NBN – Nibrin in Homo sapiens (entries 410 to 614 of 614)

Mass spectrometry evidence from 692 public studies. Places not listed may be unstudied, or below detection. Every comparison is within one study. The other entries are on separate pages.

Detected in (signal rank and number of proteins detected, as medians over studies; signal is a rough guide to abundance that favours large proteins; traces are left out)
* brain | #4000 of 6300 (1 study)
* A375R cells | #3800 of 5600 (1 study)
* liver sinusoidal endothelial cells | #4200 of 6800 (1 study)
* pelvis bone marrow | #3800 of 5500 (1 study)
* kidney tubulointerstitium | #4200 of 6800 (1 study)
* OECM-1 cells | #4200 of 6700 (1 study)
* iPSC-derived endothelial cells | #4200 of 6700 (1 study)
* retinal pigment epithelium | #4300 of 7100 (1 study)
* cholangiocytes | #4500 of 7500 (1 study)
* neurons | #3900 of 5800 (1 study)
* induced hepatocytes | #4000 of 5900 (1 study)
* monocyte-derived macrophages | #4000 of 5900 (3 studies, 3600 to 4000)
* endothelial colony forming cells | #4800 of 8300 (1 study)
* HCT116 cells | #4700 of 7800 (9 studies, middle half 3400 to 4800)
* differentiated neural progenitor cells | #4100 of 5900 (1 study)
* telencephalic organoids | #4100 of 5900 (1 study)
* colon cancer cells | #4200 of 6100 (1 study)
* aortic endothelial cells | #5000 of 8600 (1 study)
* colon goblet cells | #4500 of 6800 (1 study)
* HFFF2 cells (Homo sapiens with Human betaherpesvirus 5) | #4500 of 6800 (1 study)
* iPSC-derived dopaminergic neurons | #5200 of 8800 (1 study)
* fibroblasts (Homo sapiens with human cytomegalovirus) | #4500 of 6600 (1 study)
* brain endothelial cells | #5200 of 8500 (1 study)
* placenta barrier model | #4800 of 7000 (1 study)
* liver endothelial cells | #5300 of 8400 (1 study)
* cardiac endothelial cells | #5300 of 8400 (1 study)
* lung endothelial cells | #5300 of 8500 (1 study)
* kidney endothelial cells | #5300 of 8500 (1 study)
* blood outgrowth endothelial cells | #5700 of 8300 (1 study)

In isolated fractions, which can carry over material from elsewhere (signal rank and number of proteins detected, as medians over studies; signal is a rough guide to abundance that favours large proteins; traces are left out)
* Huh7 cells, nucleus | #400 of 4200 (1 study)
* HEK293 cells, chromatin | #580 of 4500 (1 study)
* fibroblasts, nucleus (Homo sapiens with Murine respirovirus) | #770 of 6600 (1 study)
* fibroblasts, nucleus | #790 of 6600 (1 study)
* HAP1 cells, nucleus | #540 of 2400 (1 study)
* BEAS-2B cells, nucleus | #700 of 3600 (1 study)
* HEK293F cells, nucleus | #880 of 5100 (1 study)
* Jurkat cells, nucleus | #560 of 1900 (1 study)
* KBM-7 cells, chromatin | #960 of 3200 (1 study)
* HEK293 cells, nucleoplasm | #1100 of 4000 (1 study)
* cerebral cortex, microvessels | #1600 of 6100 (1 study)
* engineered vascular tissue, ECM-enriched extract (guanidine) | #2200 of 7800 (1 study)

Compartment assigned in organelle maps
* nucleus | NCI-H1568 cells, NCI-H1975 cells, NCI-H2009 cells, NCI-H727 cells, U2OS cells, liver, HEK293 cells, SGBS adipocytes, SGBS preadipocytes, iNeurons, CFBE41o- cells

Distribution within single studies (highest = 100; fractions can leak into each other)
* SK-BR-3 cells 100, HCC1569 cells 73, HCC1937 cells 63, HCC70 cells 59, down to BT-549 cells 50
* HCC2157 cells 100, MDA-MB-453 cells 83, HCC1599 cells 76, MDA-MB-231 cells 69, down to SUM185PE cells 41
* ME-1 cells 100, MM1 cells 94, MOLM-13 cells 89, MV4-11 cells 89, down to THP-1 cells 36
* RPMI-7951 cells 100, A375 cells 79, SK-MEL-1 cells 78, SH-4 cells 74, down to G-361 cells 48
* SU.86.86 cells 100, KYSE-270 cells 53, TT cells 44, COR-L24 cells 36
* SK-BR-3 cells membranes 100
* CAL-33 cells 100, HEK293T cells 93, Jurkat cells 72, SK-N-AS cells 44
* HEK293T cells 100, RPE1 cells 83, U2OS cells 73, HCT116 cells 39
* NCI-H2030 cells 100, K562 cells 83, NCI-H1975 cells 75, LPS141 cells 71, down to SK-MEL-147 cells 25
* SW1990 cells 100, PANC-1 cells 82, Panc 10.05 cells 67, AsPC-1 cells 66, down to MIA PaCa-2 cells 32
* fractions of neural stem cells: nucleus 100, whole 27, cytosol 16
* fractions of HEK293T cells: whole 100, microsomes 65, REEP5-positive ER membrane vesicles 25
* fractions of MDA-MB-231 cells: small extracellular vesicles 100, blebbisomes 27, motile vesicles 17

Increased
* primary colorectal carcinoma vs normal adjacent mucosa [colon tissue of patients with metastatic colorectal cancer]: 2.2-fold (n=4)
* DRESS vs healthy skin [pan-cytokeratin-positive keratinocytes laser-microdissected from FFPE skin biopsies of people]: 1.6-fold (n=5)
* day 1 vs day 0 of neuronal differentiation [H9 human embryonic stem cells differentiating into induced neurons by NGN2 induction]: 1.4-fold (n=2)
* day 4 vs day 0 of neuronal differentiation [H9 human embryonic stem cells differentiating into induced neurons by NGN2 induction]: 1.7-fold (n=2)
* day 6 vs day 0 of neuronal differentiation [H9 human embryonic stem cells differentiating into induced neurons by NGN2 induction]: 1.8-fold (n=2)
* day 8 vs day 0 of neuronal differentiation [H9 human embryonic stem cells differentiating into induced neurons by NGN2 induction]: 2-fold (n=2); this study has 2 more such comparisons
* iPSC 201B7 vs parental dermal fibroblasts [human induced pluripotent stem cells 201B7 vs human dermal fibroblasts HDF1388 in culture]: 1.6-fold (n=3)
* HSV-1 (MOI 1, 5 days) vs mock infection [human iPSC-derived (KOLF2.1J) neurons differentiated for 21 days]: 1.7-fold (n=3)
* chronic BRAF-inhibitor resistant vs parental, both DMSO-treated [human K029A melanoma cells]: 1.7-fold (n=3)
* PUM2 siRNA vs non-targeting siRNA [human KGN granulosa tumor cells]: 2.2-fold (n=3)
* hepatocellular carcinoma tumor vs adjacent non-tumor tissue [liver tissue from patients with hepatocellular carcinoma]: 2.9-fold (n=124)
* hepatocellular carcinoma tumor vs adjacent non-tumorous liver [immune cell-depleted cell pellets (tumor, hepatocyte and stromal cells) from liver tissue of patients with hepatocellular carcinoma]: 2.1-fold (n=29)
* M1 polarization (LPS + IFN-gamma) vs M2 polarization (IL-4 + IL-13) [in vitro polarized macrophages derived from blood monocytes of healthy donors]: 1.8-fold (n=3)
* day 10 vs day 1 of differentiation, with IGF1 [primary human myotubes differentiated in culture from skeletal muscle myoblasts in serum-free medium]: 1.7-fold (n=4)
* castration-resistant VCaP-CR vs hormone-naive VCaP tumours [orthotopic tumours from human VCaP prostate cancer cells grown in the prostate of male nude mice]: 4.2-fold (n=3)
* 48 h after enzymatic dissociation vs undissociated monolayer [human induced pluripotent stem cell-derived retinal pigment epithelium monolayers]: 1.4-fold (n=3)

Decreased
* 22Rv1 prostate cancer cells vs benign RWPE-1 cells, both in MEM [human 22Rv1 prostate cancer cells vs human RWPE-1 benign prostate epithelial cells]: 2.6-fold (n=3)
* RTCB knockout vs non-targeting control, both pre-treated with interferon alpha [human A549 lung adenocarcinoma cells pre-treated with interferon alpha]: 1.7-fold (n=4)
* PRDX6 knockdown vs control siRNA [human A549 lung carcinoma cells]: quantified only in Control (n=3)
* SARS-CoV-2 infection vs mock, both vehicle-treated [primary normal human bronchial epithelial cells (NHBE) grown in culture]: quantified only in mock vehicle (n=6)
* cortical organoids (IDMA medium) vs undifferentiated iPSCs [10-week cortical organoids differentiated from human induced pluripotent stem cells vs human induced pluripotent stem cells (UCLiOO017-A-1 line)]: 14-fold (n=3)
* covalent PIN1 inhibitor CL71 vs DMSO [cultured human cells]: 1.4-fold (n=2)
* doxycycline-induced EWSR1-FLI1 knockdown vs untreated [human EW-7 Ewing sarcoma cells with doxycycline-inducible EWSR1-FLI1 shRNA]: 1.5-fold (n=3)
* TM9SF2 knockdown vs non-targeting shRNA control [human H460 lung cancer cells]: 1.6-fold (n=3)
* BRG1 knockout after 8 months vs early time point [human HCT116 colorectal cancer cells]: 1.3-fold (n=2)
* indisulam (24 h) vs DMSO [human HCT116 cells]: 2-fold (n=6)
* chronic heat stress 39 °C for 4 days vs 37 °C, Hsp90α knockout [human HEK293T cells]: 1.6-fold (n=3)
* chronic heat stress 39 °C for 4 days vs 37 °C, Hsp90β knockout [human HEK293T cells]: 1.6-fold (n=3)
* MG132 vs DMSO in complete medium [human HEK293T cells]: 1.7-fold (n=4)
* MG132 vs DMSO in cysteine-free medium [human HEK293T cells]: 1.5-fold (n=4)
* ionizing radiation-induced senescence vs proliferating cells [human hTERT RPE-1 retinal pigment epithelial cells]: 1.8-fold (n=4)
* Inflachromene (5 days) vs untreated [proliferative early-passage human IMR90 lung fibroblasts]: 1.9-fold (n=3)
* Ngn2-induced neurons (18 days) vs hiPSCs [human hiPSC-derived Ngn2-induced neurons vs human hiPSCs]: 1.9-fold (n=2)
* day 14 of neuronal induction vs undifferentiated iPSCs [human iPSC-derived cells carrying doxycycline-inducible NGN2, cultured feeder-free]: 1.6-fold (n=3)
* day 60 vs day 5 of maturation, wild type [human iPSC-derived cardiomyocytes]: 9-fold (n=3)
* day 60 vs day 5 of maturation, cTnC D65A mutant [human iPSC-derived cardiomyocytes]: 3-fold (n=3)
* day 28 of neuronal differentiation vs undifferentiated iPSCs [human KOLF2.1J iPSCs differentiated into neurons in culture]: 2-fold (n=5)
* day 5 vs day 0 of doxycycline-induced NGN3 differentiation [human NGN3-inducible iPSC-derived neurons (NGN3m line) differentiated in culture]: 2.5-fold (n=3)
* day 5 vs day 3 of doxycycline-induced NGN3 differentiation [human NGN3-inducible iPSC-derived neurons (NGN3m line) differentiated in culture]: 2.2-fold (n=3)
* imatinib-resistant ImR vs parental K562, both drug-free [human K562 chronic myeloid leukemia cells and their imatinib-resistant derivative ImR]: 1.3-fold (n=4)
* differentiation day 3 (72 h) vs proliferating myoblasts (day -1) [immortalized human KM155C25 skeletal muscle satellite cells]: 1.4-fold (n=3)
* differentiation day 4 (96 h) vs proliferating myoblasts (day -1) [immortalized human KM155C25 skeletal muscle satellite cells]: 1.7-fold (n=3)
* lymphocyte-rich hepatocellular carcinoma vs adjacent normal tissue [formalin-fixed paraffin-embedded liver tissue from patients with hepatocellular carcinoma]: 1.9-fold (n=13)
* 10 nM R1881 vs ethanol vehicle [human LNCaP cells grown in charcoal-stripped serum medium]: 1.9-fold (n=3)
* day 15 of differentiation vs day 0, wild type [human LUHMES cells differentiated towards neurons in culture]: 1.7-fold (n=3)
* P3H1 siRNA vs control siRNA [human PANC-1 pancreatic cancer cells]: 1.5-fold (n=3)
* day 59 duct-like organoids vs day 13 pancreatic progenitors [pancreatic cells differentiated in vitro from human embryonic stem cell line HUES8]: 1.3-fold (n=3)
* PC3 prostate cancer cells vs benign RWPE-1 cells, both in MEM [human PC3 prostate cancer cells vs human RWPE-1 benign prostate epithelial cells]: 1.5-fold (n=3)
* day 18 vs day 0 of neuronal induction, 2D culture [human ReNcell neural stem cells differentiated into neurons]: 1.4-fold (n=2)
* FT671 vs DMSO, undifferentiated [human SH-SY5Y neuroblastoma cells]: 1.8-fold (n=3)
* 2 days after wounding vs 1 day after wounding [full-thickness skin biopsies from leg wounds of healthy older adults]: 1.9-fold (n=14)
* 7 days after wounding vs 1 day after wounding [full-thickness skin biopsies from leg wounds of healthy older adults]: 1.6-fold (n=14)
* oxaliplatin vs untreated, both with OGT knockdown [human SW620 colorectal cancer cells]: 5-fold (n=3)
* day 60 vs day 40 [intact dorsal forebrain-enriched telencephalic organoids grown from human H9 embryonic stem cells]: 1.3-fold (n=3)
* Semliki Forest virus infection vs mock [human THP-1 cells]: 1.8-fold (n=4)
* aging vs control [human WI-38 fibroblast cells]: 1.8-fold

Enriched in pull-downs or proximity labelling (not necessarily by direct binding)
* BirA*-TLK2 pull-down vs BirA* alone [streptavidin pull-downs of biotinylated proteins from human AD-293 cells transiently expressing BirA* fusions, grown with biotin]: 5.5-fold (n=9)
* BirA*-GR pull-down vs BirA* alone, both with dexamethasone [BioID streptavidin pull-downs of BirA*-GR from human Flp-In T-REx 293 cells vs streptavidin pull-downs of BirA* control from human Flp-In T-REx 293 cells]: 3.7-fold (n=2)
* BirA-ADAR1 p110 EAA mutant vs BirA-GFP, untreated [BioID proximity-labeling pull-downs from human Flp-In T-REx 293 cells]: quantified only in p110 EAA untreated (n=3)
* BirA-ADAR1 p110 EAA mutant vs BirA-GFP, both interferon alpha 2a treated [BioID proximity-labeling pull-downs from human Flp-In T-REx 293 cells]: quantified only in p110 EAA IFN (n=3)
* wild-type HA-N-MYC pull-down vs control pull-down [anti-HA pull-downs from human HEK293 cells]: 3-fold (n=2)
* P44L HA-N-MYC pull-down vs control pull-down [anti-HA pull-downs from human HEK293 cells]: 5.5-fold (n=2)
* BioID2-RPA1 pull-down vs parental cells without bait, untreated [streptavidin pull-downs of biotinylated proteins from human HEK293 Flp-In T-REx cells]: quantified only in RPA1 untreated (n=3)
* BirA*Flag-tLT330 pull-down vs BirA*Flag alone [streptavidin pull-downs from human HEK293 cells]: 3-fold (n=3)
* tLT330-BirA*Flag pull-down vs BirA*Flag alone [streptavidin pull-downs from human HEK293 cells]: 3.9-fold (n=3)
* AMP-Rlig1 pull-down vs bead control, menadione-treated cells [pull-downs with recombinant AMP-Rlig1 from lysates of human HEK293 Rlig1-knockout cells vs pull-downs with beads alone from lysates of human HEK293 Rlig1-knockout cells]: 4-fold (n=3)
* YAP1 antibody IP in parental cells vs YAP1 antibody IP in YAP1 knockout cells [endogenous immunopurifications from human HEK293A cells]: 3-fold (n=3)
* APEX2-lamin A fusion vs free APEX2 [streptavidin pull-downs of biotinylated proteins from live human HEK293T cells expressing APEX2 constructs]: 2.1-fold (n=4)
* SunTag-lamin A vs untagged lamin A [streptavidin pull-downs from paraformaldehyde-fixed human HEK293T cells expressing lamin A, labelled in trans with scFv-APEX2]: 2.3-fold (n=3)
* NUDT5-3xFlag pull-down vs untagged control pull-down [anti-FLAG pull-downs from human HEK293T cells]: 3.8-fold (n=3, technical repeats)
* NUDT5 Y74F-3xFlag pull-down vs untagged control pull-down [anti-FLAG pull-downs from human HEK293T cells]: 6.3-fold (n=3, technical repeats)
* anti-DCAF1 pull-down vs IgG pull-down, VPR08 (150)-treated cells [immunoprecipitates from human JJN3 myeloma cells]: 2-fold (n=3)
* anti-DCAF1 pull-down vs IgG pull-down, VPR08 (300)-treated cells [immunoprecipitates from human JJN3 myeloma cells]: 2.2-fold (n=3)
* GFP-USP7 pull-down vs GFP alone [anti-GFP pull-downs from human K562 cells]: quantified only in GFP-USP7 (n=3)
* NBS1 pull-down vs control pull-down, untreated [anti-FLAG pull-downs from human MDA-MB-231 cells]: quantified only in NBS1 (n=3)
* NBS1 pull-down vs control pull-down, both with etoposide [anti-FLAG pull-downs from human MDA-MB-231 cells]: quantified only in NBS1 etoposide (n=3)
* IRF9-TurboID vs TurboID-GFP, both with IFN-α2 for 20 min [streptavidin pull-downs of biotinylated proteins from human MRC-5/hTERT lung fibroblasts expressing TurboID fusions]: quantified only in IRF9 20 min (n=3)
* TurboID-PML wild type vs TurboID alone [streptavidin pull-downs from human U2OS cell lines stably expressing TurboID constructs]: quantified only in PML WT (n=3)
* TurboID-PML 3MAS mutant vs TurboID alone [streptavidin pull-downs from human U2OS cell lines stably expressing TurboID constructs]: quantified only in PML 3MAS (n=3)
* TurboID-PML wild type vs TurboID alone, both with arsenic trioxide [streptavidin pull-downs from human U2OS cell lines stably expressing TurboID constructs]: quantified only in PML WT ATO (n=3)
* TurboID-RPA2 dark vs TurboID-mCherry-Cry2 control [streptavidin pull-downs of biotinylated proteins from human U-2 OS cells expressing TurboID-RPA2-mCherry-Cry2 vs streptavidin pull-downs of biotinylated proteins from human U-2 OS cells expressing TurboID-mCherry-Cry2]: 2.3-fold (n=6, technical repeats)
* TRF2 ChIP vs IgG ChIP [anti-telomere-factor ChIP pull-downs of crosslinked chromatin from human U2OS cells]: quantified only in TRF2 ChIP (n=4)
* TRF2 ChIP vs IgG ChIP [anti-TRF2 ChIP from crosslinked human U2OS cells vs anti-IgG ChIP from crosslinked human U2OS cells]: quantified only in TRF2 ChIP (n=4)
* TurboID-TAp53β pull-down vs TurboID alone [streptavidin pull-downs from human U2OS Flp-In T-REx cells expressing TurboID fusions, induced with tetracycline for 24 h]: 6.1-fold (n=3)
* TurboID-Δ133p53α pull-down vs TurboID alone [streptavidin pull-downs from human U2OS Flp-In T-REx cells expressing TurboID fusions, induced with tetracycline for 24 h]: 3.6-fold (n=3)
* TurboID-Δ133p53β pull-down vs TurboID alone [streptavidin pull-downs from human U2OS Flp-In T-REx cells expressing TurboID fusions, induced with tetracycline for 24 h]: 2.6-fold (n=3)
* TurboID-Δ40p53α pull-down vs TurboID alone [streptavidin pull-downs from human U2OS Flp-In T-REx cells expressing TurboID fusions, induced with tetracycline for 24 h]: 6.5-fold (n=3)
* SUMO2/3 pull-down vs IgG control pull-down, vehicle-treated [RIME chromatin pull-downs from human VCaP cells]: 21-fold (n=3)

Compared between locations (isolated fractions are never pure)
* nucleus vs cytosol, resting cells [Homo sapiens CD4+ T cells]: 3.9-fold higher (n=3)
* nucleus vs cytoplasm in mock-infected cells [Homo sapiens cultured cells]: 110-fold higher (n=4)
* nuclear vs cytoplasmic fraction, mock-infected [Homo sapiens foreskin fibroblasts]: 4.6-fold higher (n=3)
* nuclear fraction vs cytoplasmic fraction [Homo sapiens HEK293F cells]: 9.7-fold higher (n=4)
* microsomes vs cell lysate [human HEK293T cells expressing cleavable epitope-tagged REEP5]: 1.6-fold lower (n=3)
* HT-29 cells vs iPSCs [Homo sapiens]: 1.3-fold higher (n=3)
* neurites vs somata, wild-type ZNF804A [Homo sapiens iPSC-derived cortical neurons]: 2.5-fold lower (n=5)
* CD44-negative GLAST-negative oligodendrocyte-like cells vs CD44-positive GLAST-positive astrocyte-like cells [sorted cells of the IDH1-mutant astrocytoma-derived line LGG275 after growth factor withdrawal]: 1.5-fold higher (n=3)
* MoVes vs small EVs [extracellular vesicles from human MDA-MB-231 breast cancer cells]: 5.5-fold lower (n=3)
* nucleus vs whole cell input [human neural stem cells]: 3.1-fold higher (n=4)
* nucleus vs cytosol [human neural stem cells]: 4.5-fold higher (n=4)
* hSYN1::dTomato+ neurons vs SOX2::EGFP+ progenitors at day 40 [Homo sapiens]: 1.7-fold lower (n=3)
* hSYN1::dTomato+ neurons vs SOX2::EGFP+ progenitors at day 90 [Homo sapiens]: 1.5-fold lower (n=3)
* skull vs vertebra [Homo sapiens]: 2.2-fold lower (n=15)

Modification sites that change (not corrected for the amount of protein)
* S341 and/or S343 phosphorylation (O60934): overnight delay vs direct processing, both snap-frozen [mononuclear cells from acute myeloid leukemia patient blood, snap-frozen]: quantified only in overnight, snap-frozen (n=2)
* S343 phosphorylation (O60934): 10% serum (10 min) vs untreated [human HaCaT cells]: 1.5-fold higher (n=4)
* S343 phosphorylation (O60934): cisplatin for 24 h vs untreated, V5-CT45 cells [human OVCAR5 ovarian cancer cells]: 1.9-fold higher (n=4)
* S343 phosphorylation (O60934): vvDD-IL2 vaccinia virus infection vs mock [human PANC-1 pancreatic carcinoma cells]: 1.9-fold higher (n=4)
* S343 phosphorylation (O60934): ionizing irradiation vs untreated, urea lysis [human U2OS osteosarcoma cells]: 8.9-fold higher (n=3)
* S343 phosphorylation (O60934): ionizing irradiation vs untreated, RNA-Bee lysis [human U2OS osteosarcoma cells]: 10-fold higher (n=3)
* S347 phosphorylation (O60934): 10% serum (10 min) vs untreated [human BT-474 cells]: 90-fold lower (n=4)
* S347 phosphorylation (O60934): 10% serum (10 min) vs untreated [human ML-1 cells]: 1.6-fold higher (n=4)
* S347 phosphorylation (O60934): USP7 inhibitor (2 h) vs untreated [human retinal pigment epithelial cells]: 1.6-fold higher (n=3)
* S347 phosphorylation (O60934): USP7 inhibitor (4 h) vs untreated [human retinal pigment epithelial cells]: 1.9-fold higher (n=2)
* S347 phosphorylation (O60934): okadaic acid vs untreated [human retinal pigment epithelial cells]: 2.7-fold higher (n=3)
* S397 phosphorylation (O60934): HBSS starvation (1 h) vs fed DMEM [human A549 cells]: 1.9-fold higher (n=6)
* S397 phosphorylation (O60934): SARS-CoV-2 infection (24 h) vs mock [human A549-ACE2 cells]: 1.8-fold higher (n=3)
* S397 phosphorylation (O60934): 10% serum (10 min) vs untreated [human HaCaT cells]: 2.1-fold higher (n=4)
* S397 phosphorylation (O60934): vvDD-IL2 vaccinia virus infection vs mock [human PANC-1 pancreatic carcinoma cells]: 1.3-fold higher (n=4)
* S397 phosphorylation (O60934): SCF (8 min) vs untreated [human skin-derived mast cells cultured from skin]: quantified only in SCF 8 min (n=3)
* S397 phosphorylation (O60934): SCF (30 min) vs untreated [human skin-derived mast cells cultured from skin]: quantified only in SCF 30 min (n=3)
* S397 phosphorylation (O60934): SCF (8 min) vs untreated [human skin-derived mast cells cultured from foreskin tissue]: quantified only in SCF 8 min (n=3)
* S397 phosphorylation (O60934): SCF (30 min) vs untreated [human skin-derived mast cells cultured from foreskin tissue]: quantified only in SCF 30 min (n=3)
* S397 phosphorylation (O60934): ionizing irradiation vs untreated, urea lysis [human U2OS osteosarcoma cells]: 12-fold higher (n=3)
* S397 phosphorylation (O60934): 10 uM doxorubicin for 60 min vs untreated, control siRNA [nuclear fraction of human U2OS osteosarcoma cells]: 5.4-fold higher (n=2)
* S411 phosphorylation (O60934): vvDD-IL2 vaccinia virus infection vs mock [human PANC-1 pancreatic carcinoma cells]: 1.6-fold higher (n=4)
* S432 phosphorylation (O60934): 10% serum (10 min) vs untreated [human cardiac myocytes (HCM) in culture]: 1.5-fold higher (n=4)
* S432 phosphorylation (O60934): orthochromatic stage vs polychromatophilic stage [FACS-sorted erythroid cells from in vitro differentiation of human CD34+ hematopoietic stem and progenitor cells]: 3.1-fold lower (n=4)
* S432 phosphorylation (O60934): MRTX1257 (24 h) vs DMSO [human NCI-H358 lung cancer cells]: 2.2-fold lower (n=4)
* S432 phosphorylation (O60934): overnight delay vs direct processing, both snap-frozen [mononuclear cells from acute myeloid leukemia patient blood, snap-frozen]: 3.7-fold lower (n=2)
* S432 phosphorylation (O60934): MRTX1257 (24 h) vs DMSO [human MIA PaCa-2 pancreatic cancer cells]: 2-fold lower (n=4)
* S432 phosphorylation (O60934): cisplatin for 24 h vs untreated, V5 control cells [human OVCAR5 ovarian cancer cells]: 2.1-fold lower (n=4)
* S432 phosphorylation (O60934): cisplatin for 24 h vs untreated, V5-CT45 cells [human OVCAR5 ovarian cancer cells]: 2.1-fold lower (n=4)
* S432 phosphorylation (O60934): vvDD-IL2 vaccinia virus infection vs mock [human PANC-1 pancreatic carcinoma cells]: 1.4-fold lower (n=4)
* S432 phosphorylation (O60934): DYRK1B-SFB overexpression (doxycycline, 36 h) vs DYRK1B control line [human RPE1 epithelial cells]: 3.1-fold lower (n=2)
* S432 phosphorylation (O60934): DYRK1A(WT)-SFB overexpression vs parental [human RPE-1 retinal pigment epithelial cells]: 3.6-fold lower (n=4)
* S432 phosphorylation (O60934): kinase-dead DYRK1A(K188R)-SFB vs wild-type DYRK1A-SFB overexpression [human RPE-1 retinal pigment epithelial cells]: 5.1-fold higher (n=4)
* S432 phosphorylation (O60934): SCF (30 min) vs untreated [human skin-derived mast cells cultured from skin]: 2-fold higher (n=3)
* S432 phosphorylation (O60934): SCF (30 min) vs untreated [human skin-derived mast cells cultured from foreskin tissue]: 2-fold higher (n=3)
* S447 phosphorylation (O60934): vvDD-IL2 vaccinia virus infection vs mock [human PANC-1 pancreatic carcinoma cells]: 1.5-fold higher (n=4)
* S486 phosphorylation (O60934): vvDD-IL2 vaccinia virus infection vs mock [human PANC-1 pancreatic carcinoma cells]: 2.2-fold higher (n=4)
* S509 phosphorylation (O60934): vvDD-IL2 vaccinia virus infection vs mock [human PANC-1 pancreatic carcinoma cells]: 1.6-fold higher (n=4)
* S509 phosphorylation (O60934): USP7 inhibitor (2 h) vs untreated [human retinal pigment epithelial cells]: 1.4-fold lower (n=3)
* S518 phosphorylation (O60934): vvDD-IL2 vaccinia virus infection vs mock [human PANC-1 pancreatic carcinoma cells]: 2.3-fold higher (n=4)
* S630 phosphorylation (O60934): vvDD-IL2 vaccinia virus infection vs mock [human PANC-1 pancreatic carcinoma cells]: 1.8-fold higher (n=4)
* S738 phosphorylation (O60934): copanlisib (24 h) vs vehicle control (24 h) [human pancreatic ductal adenocarcinoma cells]: 1.9-fold lower (n=3)
* S738 phosphorylation (O60934): copanlisib plus subasumstat (24 h) vs vehicle control (24 h) [human pancreatic ductal adenocarcinoma cells]: 2-fold lower (n=3)
* T337 phosphorylation (O60934): copanlisib plus subasumstat (24 h) vs vehicle control (24 h) [human pancreatic ductal adenocarcinoma cells]: 2.1-fold higher (n=3)
* T497 phosphorylation (O60934): bFGF (50 ng/ml, 5 min) vs PBS, both with DMSO pretreatment [human D425 medulloblastoma cells]: 1.9-fold higher (n=3)
* T497 phosphorylation (O60934): bFGF (50 ng/ml, 5 min) vs PBS, both with Prostetin pretreatment [human D425 medulloblastoma cells]: 1.7-fold higher (n=3)
* T497 phosphorylation (O60934): 10% serum (10 min) vs untreated [human DLD-1 cells]: 3-fold higher (n=4)
* T497 phosphorylation (O60934): 10% serum (10 min) vs untreated [human ML-1 cells]: 12-fold higher (n=4)